Tb927.6.5010, hypothetical protein, conserved in Trypanosoma brucei

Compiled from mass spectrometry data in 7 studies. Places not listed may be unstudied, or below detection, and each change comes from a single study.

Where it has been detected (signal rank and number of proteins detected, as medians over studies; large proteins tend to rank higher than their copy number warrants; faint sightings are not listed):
bloodstream form | #1100 of 3900 (1 study)
cultured cells | #1800 of 3700 (4 studies, 990 to 2200)

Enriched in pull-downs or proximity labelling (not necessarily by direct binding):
PABP1-TurboID pull-down vs untagged wild-type control, in streptavidin pull-downs of biotinylated proteins from Trypanosoma brucei bloodstream-form cells: quantified only in PABP1 bait (n=3)
ALPH1-TurboID (endogenous) vs parental cells without TurboID, in streptavidin pull-downs from procyclic Trypanosoma brucei cells: quantified only in ALPH1 endogenous (n=2)
CMGC kinase-TurboID vs parental cells without TurboID, in streptavidin pull-downs from procyclic Trypanosoma brucei cells: quantified only in CMGC kinase bait (n=3)